**Small-molecule concentrations in pooled human reference plasma**

A commercial pool of human blood plasma, combined from many adult male and female donors, was prepared as a reference material for untargeted metabolomics. Before liquid chromatography–mass spectrometry, the plasma was derivatized with dansyl chloride, which labels amine- and phenol-containing compounds. Concentrations were reported for a defined set of identified metabolites.

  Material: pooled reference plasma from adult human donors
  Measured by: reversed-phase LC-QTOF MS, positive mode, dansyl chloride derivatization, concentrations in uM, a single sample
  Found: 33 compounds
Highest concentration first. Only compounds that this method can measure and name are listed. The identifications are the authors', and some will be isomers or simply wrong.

  Lactic acid
  Alanine
  Glycine
  Valine
  Proline
  Glutamine
  Glutamic acid
  Threonine
  Lysine
  Leucine or Isoleucine
  Serine
  Phenylalanine
  Arginine
  Histidine
  Pyruvic acid
  Tryptophan
  Tyrosine
  Ornithine
  Taurine
  3-Hydroxybutyric acid
  Creatinine
  Asparagine
  Methionine
  Aspartic acid
  Threonic acid
  Hypoxanthine
  Benzoic acid
  Indoleacetic acid
  2-Hydroxyphenylacetic acid
  Carnosine
  Glutaric acid
  Kynurenic acid
  Sebacic acid

Lactic acid is the most concentrated compound, followed by alanine, glycine, valine, proline and glutamine, the free amino acids that normally circulate at the highest levels.